Pseudomonas aeruginosa plpD (Patatin-like protein, PlpD)

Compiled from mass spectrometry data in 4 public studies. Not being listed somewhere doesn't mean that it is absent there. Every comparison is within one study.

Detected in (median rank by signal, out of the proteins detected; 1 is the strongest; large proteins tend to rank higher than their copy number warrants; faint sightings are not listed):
  cultured cells (Pseudomonas aeruginosa with Pseudomonas phage WCHPA-P1): rank 1700 of 3400 (1 study)
  cultured cells (Pseudomonas aeruginosa with Pseudomonas phage phiKZ): rank 1900 of 3300 (1 study)
  cultured cells: rank 2200 of 3700 (2 studies, 1800 to 2700)

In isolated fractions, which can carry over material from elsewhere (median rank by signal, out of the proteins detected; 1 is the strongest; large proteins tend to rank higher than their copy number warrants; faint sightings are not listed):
  cultured cells, membranes: rank 120 of 430 (1 study)